Title: Pseudoalteromonas sp. 13-15 proteins 40 minutes after infection with podophage PSA-HP1 versus uninfected cells (rows 1–143 of 572)

Pseudoalteromonas sp. 13-15 was infected with PSA-HP1, a lytic T7-like podophage, at a multiplicity of about five, and compared with uninfected cultures sampled at the same time. Time is counted from the dilution step that follows 15 minutes of adsorption. At 40 minutes the infection is approaching the end of its roughly 60-minute latent period.

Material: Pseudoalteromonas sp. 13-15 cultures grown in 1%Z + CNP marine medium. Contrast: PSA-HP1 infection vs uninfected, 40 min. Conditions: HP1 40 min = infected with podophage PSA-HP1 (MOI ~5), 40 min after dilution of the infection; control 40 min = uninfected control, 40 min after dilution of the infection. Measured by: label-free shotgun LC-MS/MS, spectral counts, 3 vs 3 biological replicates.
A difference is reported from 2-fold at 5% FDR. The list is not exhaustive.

Of 2260 proteins compared, 437 were higher and 135 lower in “HP1 40 min” than in “control 40 min”.

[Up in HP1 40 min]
{"gene_or_accession": "HP1_6frm_25302:25709_rev", "protein_name": "", "fold": "78x", "q": 0.0001}
{"gene_or_accession": "HP1_6frm_36887:38110_rev", "protein_name": "", "fold": "74x", "q": 0.01}
{"gene_or_accession": "HP1_6frm_22551:23201_rev", "protein_name": "", "fold": "73x", "q": "9e-05"}
{"gene_or_accession": "HP1_6frm_26747:27406_rev", "protein_name": "", "fold": "66x", "q": 0.0001}
{"gene_or_accession": "HP1_6frm_34930:36198_rev", "protein_name": "", "fold": "57x", "q": 0.009}
{"gene_or_accession": "HP1_6frm_27416:29341_rev", "protein_name": "", "fold": "56x", "q": "9e-05"}
{"gene_or_accession": "HP1_6frm_34070:34498_rev", "protein_name": "", "fold": "45x", "q": 0.004}
{"gene_or_accession": "HP1_6frm_34482:35288_rev", "protein_name": "", "fold": "42x", "q": 0.007}
{"gene_or_accession": "HP1_6frm_2377:4632_fwd", "protein_name": "", "fold": "34x", "q": 0.01}
{"gene_or_accession": "HP1_6frm_405:2360_fwd", "protein_name": "", "fold": "30x", "q": 0.007}
{"gene_or_accession": "ATS72_17005", "protein_name": "hypothetical protein", "fold": "28x", "q": 0.0005}
{"gene_or_accession": "ATS72_04820", "protein_name": "tryptophan synthase subunit beta", "fold": "27x", "q": 0.0005}
{"gene_or_accession": "ATS72_13595", "protein_name": "CMP-N-acetylneuraminic acid synthetase", "fold": "27x", "q": 0.0005}
{"gene_or_accession": "HP1_6frm_7143:8846_fwd", "protein_name": "", "fold": "27x", "q": 0.005}
{"gene_or_accession": "ATS72_03240", "protein_name": "aminopeptidase N", "fold": "26x", "q": "6e-05"}
{"gene_or_accession": "HP1_6frm_38083:39351_rev", "protein_name": "", "fold": "26x", "q": 0.03}
{"gene_or_accession": "HP1_6frm_15934:20769_fwd", "protein_name": "", "fold": "25x", "q": 0.04}
{"gene_or_accession": "HP1_6frm_9977:10936_fwd", "protein_name": "", "fold": "24x", "q": 0.02}
{"gene_or_accession": "ATS72_00225", "protein_name": "hypothetical protein", "fold": "23x", "q": 0.003}
{"gene_or_accession": "HP1_6frm_40201:41055_rev", "protein_name": "", "fold": "22x", "q": 0.001}
{"gene_or_accession": "ATS72_04260", "protein_name": "DNA-binding response regulator", "fold": "22x", "q": 0.0005}
{"gene_or_accession": "ATS72_02600", "protein_name": "putative methylaconitate Delta-isomerase PrpF", "fold": "21x", "q": 0.0007}
{"gene_or_accession": "ATS72_04250", "protein_name": "NADP-dependent 6-phosphogluconate dehydrogenase", "fold": "21x", "q": 0.0006}
{"gene_or_accession": "ATS72_13055", "protein_name": "metalloprotease PmbA", "fold": "21x", "q": 0.0005}
{"gene_or_accession": "ATS72_14120", "protein_name": "16S rRNA (cytidine(1402)-2'-O)-methyltransferase", "fold": "21x", "q": 0.001}
{"gene_or_accession": "HP1_6frm_20748:22550_fwd", "protein_name": "", "fold": "20x", "q": 0.02}
{"gene_or_accession": "ATS72_09455", "protein_name": "nicotinate-nucleotide diphosphorylase (carboxylating)", "fold": "20x", "q": 0.001}
{"gene_or_accession": "ATS72_13415", "protein_name": "Fe-S protein assembly chaperone HscA", "fold": "19x", "q": 0.001}
{"gene_or_accession": "ATS72_05420", "protein_name": "transcription-repair coupling factor", "fold": "19x", "q": 0.0001}
{"gene_or_accession": "ATS72_05045", "protein_name": "hypothetical protein", "fold": "18x", "q": 0.002}
{"gene_or_accession": "HP1_6frm_30235:30507_rev", "protein_name": "", "fold": "18x", "q": 0.0008}
{"gene_or_accession": "ATS72_01910", "protein_name": "thioredoxin-dependent thiol peroxidase", "fold": "18x", "q": 0.001}
{"gene_or_accession": "HP1_6frm_36116:36625_rev", "protein_name": "", "fold": "18x", "q": 0.003}
{"gene_or_accession": "ATS72_13175", "protein_name": "transcriptional regulator", "fold": "18x", "q": 0.0008}
{"gene_or_accession": "ATS72_04375", "protein_name": "beta-ketoacyl synthase", "fold": "18x", "q": "4e-05"}
{"gene_or_accession": "ATS72_15130", "protein_name": "PilZ domain-containing protein", "fold": "18x", "q": 0.002}
{"gene_or_accession": "ATS72_05290", "protein_name": "malonyl CoA-acyl carrier protein transacylase", "fold": "18x", "q": 0.0008}
{"gene_or_accession": "ATS72_15545", "protein_name": "aldehyde dehydrogenase", "fold": "18x", "q": 0.002}
{"gene_or_accession": "ATS72_12945", "protein_name": "acetolactate synthase 2 catalytic subunit", "fold": "17x", "q": 0.001}
{"gene_or_accession": "ATS72_03995", "protein_name": "methylmalonate-semialdehyde dehydrogenase (CoA acylating)", "fold": "17x", "q": 0.002}
{"gene_or_accession": "ATS72_18105", "protein_name": "GntR family transcriptional regulator", "fold": "17x", "q": 0.004}
{"gene_or_accession": "HP1_6frm_11502:12299_fwd", "protein_name": "", "fold": "16x", "q": 0.004}
{"gene_or_accession": "HP1_6frm_5554:7149_fwd", "protein_name": "", "fold": "15x", "q": 0.001}
{"gene_or_accession": "ATS72_11825", "protein_name": "oligopeptidase B", "fold": "15x", "q": 0.002}
{"gene_or_accession": "ATS72_07220", "protein_name": "hypothetical protein", "fold": "15x", "q": 0.002}
{"gene_or_accession": "ATS72_02375", "protein_name": "glutamate synthase large subunit", "fold": "15x", "q": 0.0004}
{"gene_or_accession": "ATS72_07480", "protein_name": "methionine synthase", "fold": "15x", "q": "9e-05"}

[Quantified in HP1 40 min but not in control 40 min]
{"id": "HP1_6frm_23715:24491_rev", "protein_name": "", "replicates_detected": "3/3"}
{"id": "HP1_6frm_9274:9969_fwd", "protein_name": "", "replicates_detected": "3/3"}
{"id": "HP1_6frm_32640:33599_rev", "protein_name": "", "replicates_detected": "3/3"}
{"id": "HP1_6frm_30482:31162_rev", "protein_name": "", "replicates_detected": "3/3"}
{"id": "ATS72_09885", "protein_name": "23S rRNA (adenine(2030)-N(6))-methyltransferase RlmJ", "replicates_detected": "3/3"}
{"id": "ATS72_08270", "protein_name": "response regulator", "replicates_detected": "3/3"}
{"id": "HP1_6frm_29939:30253_rev", "protein_name": "", "replicates_detected": "3/3"}
{"id": "ATS72_02445", "protein_name": "4-hydroxy-tetrahydrodipicolinate reductase", "replicates_detected": "3/3"}
{"id": "ATS72_02580", "protein_name": "GntR family transcriptional regulator", "replicates_detected": "3/3"}
{"id": "ATS72_05925", "protein_name": "cystathionine beta-lyase", "replicates_detected": "3/3"}
{"id": "HP1_6frm_23233:23736_rev", "protein_name": "", "replicates_detected": "3/3"}
{"id": "ATS72_00275", "protein_name": "sigma-54-dependent Fis family transcriptional regulator", "replicates_detected": "3/3"}
{"id": "HP1_6frm_1:411_fwd", "protein_name": "", "replicates_detected": "3/3"}
{"id": "ATS72_05910", "protein_name": "helicase", "replicates_detected": "3/3"}
{"id": "HP1_6frm_33882:34082_rev", "protein_name": "", "replicates_detected": "3/3"}
{"id": "ATS72_14800", "protein_name": "3-methyl-2-oxobutanoate hydroxymethyltransferase", "replicates_detected": "3/3"}
{"id": "ATS72_06725", "protein_name": "bifunctional tetrahydrofolate synthase/dihydrofolate synthase", "replicates_detected": "3/3"}
{"id": "ATS72_09870", "protein_name": "diguanylate phosphodiesterase", "replicates_detected": "3/3"}
{"id": "ATS72_04040", "protein_name": "succinyl-CoA--3-ketoacid-CoA transferase", "replicates_detected": "3/3"}
{"id": "ATS72_11640", "protein_name": "shikimate dehydrogenase", "replicates_detected": "3/3"}
{"id": "ATS72_00265", "protein_name": "hypothetical protein", "replicates_detected": "3/3"}
{"id": "ATS72_03570", "protein_name": "adenosylmethionine--8-amino-7-oxononanoate transaminase", "replicates_detected": "3/3"}
{"id": "ATS72_18185", "protein_name": "GGDEF domain-containing protein", "replicates_detected": "3/3"}
{"id": "ATS72_07200", "protein_name": "methylglyoxal synthase", "replicates_detected": "3/3"}
{"id": "ATS72_14260", "protein_name": "inosine/xanthosine triphosphatase", "replicates_detected": "3/3"}
{"id": "HP1_6frm_24467:24910_rev", "protein_name": "", "replicates_detected": "3/3"}
{"id": "ATS72_09110", "protein_name": "type IV pili twitching motility protein PilT", "replicates_detected": "3/3"}
{"id": "ATS72_03590", "protein_name": "dethiobiotin synthase", "replicates_detected": "3/3"}
{"id": "ATS72_15670", "protein_name": "osmotically inducible protein OsmC", "replicates_detected": "3/3"}
{"id": "ATS72_01355", "protein_name": "RNA methyltransferase", "replicates_detected": "3/3"}
{"id": "ATS72_10795", "protein_name": "guanosine-5'-triphosphate,3'-diphosphate pyrophosphatase", "replicates_detected": "3/3"}
{"id": "ATS72_12505", "protein_name": "nitroreductase family protein", "replicates_detected": "3/3"}
{"id": "ATS72_15720", "protein_name": "4-hydroxy-tetrahydrodipicolinate synthase", "replicates_detected": "3/3"}
{"id": "ATS72_13355", "protein_name": "metalloprotease TldD", "replicates_detected": "3/3"}
{"id": "HP1_6frm_24622:24903_rev", "protein_name": "", "replicates_detected": "3/3"}
{"id": "ATS72_00650", "protein_name": "translation initiation factor", "replicates_detected": "3/3"}
{"id": "HP1_6frm_15451:15933_fwd", "protein_name": "", "replicates_detected": "3/3"}
{"id": "HP1_6frm_24897:25145_rev", "protein_name": "", "replicates_detected": "3/3"}
{"id": "HP1_6frm_12233:12517_fwd", "protein_name": "", "replicates_detected": "3/3"}
{"id": "ATS72_13005", "protein_name": "isoprenoid biosynthesis protein ElbB", "replicates_detected": "3/3"}
{"id": "ATS72_01015", "protein_name": "RNA recognition motif containing protein", "replicates_detected": "3/3"}
{"id": "ATS72_11565", "protein_name": "flagellar brake protein", "replicates_detected": "3/3"}
{"id": "ATS72_13855", "protein_name": "oligoribonuclease", "replicates_detected": "3/3"}
{"id": "ATS72_17120", "protein_name": "response regulator", "replicates_detected": "3/3"}
{"id": "ATS72_10045", "protein_name": "tRNA (adenosine(37)-N6)-threonylcarbamoyltransferase complex ATPase subunit type 1 TsaE", "replicates_detected": "3/3"}
{"id": "ATS72_06005", "protein_name": "tRNA (mo5U34)-methyltransferase", "replicates_detected": "3/3"}
{"id": "ATS72_18670", "protein_name": "maleylacetoacetate isomerase", "replicates_detected": "3/3"}

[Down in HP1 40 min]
{"id": "ATS72_15565", "description": "efflux transporter periplasmic adaptor subunit", "fold": "12x", "q": 0.003}
{"id": "ATS72_13290", "description": "MFS transporter", "fold": "8.7x", "q": 0.007}
{"id": "ATS72_00305", "description": "flagellar motor switch protein FliG", "fold": "7.6x", "q": 0.02}
{"id": "ATS72_09580", "description": "ABC transporter permease", "fold": "7.5x", "q": 0.01}
{"id": "ATS72_10075", "description": "F exclusion suppressor", "fold": "7.2x", "q": 0.004}
{"id": "ATS72_05905", "description": "putative porin", "fold": "7.2x", "q": 0.02}
{"id": "ATS72_01110", "description": "RDD family protein", "fold": "7x", "q": 0.02}
{"id": "ATS72_01745", "description": "cation transporter", "fold": "6.9x", "q": 0.02}
{"id": "ATS72_07145", "description": "cellulose synthase", "fold": "6.5x", "q": 0.02}
{"id": "ATS72_01705", "description": "two-component sensor histidine kinase", "fold": "6.2x", "q": 0.004}
{"id": "ATS72_01505", "description": "MFS transporter", "fold": "6.2x", "q": 0.03}
{"id": "ATS72_11050", "description": "orotate phosphoribosyltransferase", "fold": "6.1x", "q": 0.02}
{"id": "ATS72_09845", "description": "cation transporter", "fold": "5.8x", "q": 0.006}
{"id": "ATS72_07735", "description": "efflux transporter periplasmic adaptor subunit", "fold": "5.8x", "q": 0.03}
{"id": "ATS72_08040", "description": "lytic transglycosylase F", "fold": "5.6x", "q": 0.03}
{"id": "ATS72_13935", "description": "hypothetical protein", "fold": "5.6x", "q": 0.04}
{"id": "ATS72_10655", "description": "glycerol-3-phosphate 1-O-acyltransferase", "fold": "5.4x", "q": 0.002}
{"id": "ATS72_08755", "description": "hypothetical protein", "fold": "5.4x", "q": 0.01}
{"id": "ATS72_00765", "description": "IMP dehydrogenase", "fold": "5.2x", "q": 0.005}
{"id": "ATS72_05475", "description": "copper-translocating P-type ATPase", "fold": "5.1x", "q": 0.008}
{"id": "ATS72_18650", "description": "hypothetical protein", "fold": "5.1x", "q": 0.01}
{"id": "ATS72_05430", "description": "DUF3862 domain-containing protein", "fold": "5x", "q": 0.03}
{"id": "ATS72_04925", "description": "sensor histidine kinase", "fold": "5x", "q": 0.05}
{"id": "ATS72_08125", "description": "GGDEF domain-containing protein", "fold": "4.9x", "q": 0.004}
{"id": "ATS72_05645", "description": "protein TolA", "fold": "4.9x", "q": 0.05}
{"id": "ATS72_08655", "description": "two-component sensor histidine kinase", "fold": "4.9x", "q": 0.004}
{"id": "ATS72_01765", "description": "cation transporter", "fold": "4.7x", "q": 0.01}
{"id": "ATS72_06080", "description": "TIGR03503 family protein", "fold": "4.7x", "q": 0.01}
{"id": "ATS72_16020", "description": "SAM-dependent methyltransferase", "fold": "4.7x", "q": 0.03}
{"id": "ATS72_08230", "description": "chemotaxis protein", "fold": "4.7x", "q": 0.002}
{"id": "ATS72_12380", "description": "two-component sensor histidine kinase", "fold": "4.7x", "q": 0.009}
{"id": "ATS72_11015", "description": "two-component system sensor histidine kinase/response regulator", "fold": "4.6x", "q": 0.003}
{"id": "ATS72_13325", "description": "rod shape-determining protein MreC", "fold": "4.4x", "q": 0.04}
{"id": "ATS72_06480", "description": "RIP metalloprotease RseP", "fold": "4.4x", "q": 0.01}
{"id": "ATS72_08585", "description": "acriflavine resistance protein B", "fold": "4.3x", "q": 0.002}
{"id": "ATS72_14190", "description": "peptidoglycan glycosyltransferase FtsI", "fold": "4.3x", "q": 0.007}
{"id": "ATS72_00585", "description": "chemotaxis protein", "fold": "4.3x", "q": 0.006}
{"id": "ATS72_09975", "description": "hybrid sensor histidine kinase/response regulator", "fold": "4.3x", "q": 0.0008}
{"id": "ATS72_03595", "description": "zinc metalloprotease HtpX", "fold": "4.2x", "q": 0.01}
{"id": "ATS72_00410", "description": "flagellar motor protein", "fold": "4.1x", "q": 0.02}
{"id": "ATS72_16840", "description": "peptidase S9 family protein", "fold": "3.9x", "q": 0.03}
{"id": "ATS72_14045", "description": "serine protease", "fold": "3.9x", "q": 0.03}
{"id": "ATS72_12330", "description": "peptidase M14", "fold": "3.8x", "q": 0.008}
{"id": "ATS72_13435", "description": "adenylate/guanylate cyclase domain-containing protein", "fold": "3.8x", "q": 0.03}
{"id": "ATS72_07040", "description": "c-type cytochrome biogenesis protein CcmI", "fold": "3.7x", "q": 0.001}
{"id": "ATS72_16290", "description": "GGDEF domain-containing protein", "fold": "3.7x", "q": 0.01}
{"id": "ATS72_17430", "description": "transcriptional regulator", "fold": "3.6x", "q": 0.02}

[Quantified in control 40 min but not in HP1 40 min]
{"id": "ATS72_06170", "protein_name": "translocation/assembly module TamB", "replicates_detected": "3/3"}
{"id": "ATS72_08695", "protein_name": "peptidase M23", "replicates_detected": "3/3"}

Phage-encoded proteins account for many of the largest increases. These sit alongside host enzymes such as tryptophan synthase beta, aminopeptidase N and 6-phosphogluconate dehydrogenase. The decreases are rich in membrane proteins, including MFS and ABC transporters, cation transporters, sensor histidine kinases, the flagellar switch protein FliG, TolA and the lipid A exporter MsbA. This fits a broad shift in resource acquisition and motility late in infection.